# Uridine kinase (udk), Proteus mirabilis

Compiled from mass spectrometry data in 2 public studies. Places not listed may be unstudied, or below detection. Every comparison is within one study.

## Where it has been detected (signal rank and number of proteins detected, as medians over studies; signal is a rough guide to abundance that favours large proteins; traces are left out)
cultured cells: rank 460 of 1700 (1 study)
biofilm (Proteus mirabilis with Escherichia coli with Enterococcus faecalis): rank 1200 of 5700 (1 study)
biofilm (Proteus mirabilis with Enterococcus faecalis): rank 1200 of 5000 (1 study)
biofilm (Proteus mirabilis with Escherichia coli): rank 1200 of 5300 (1 study)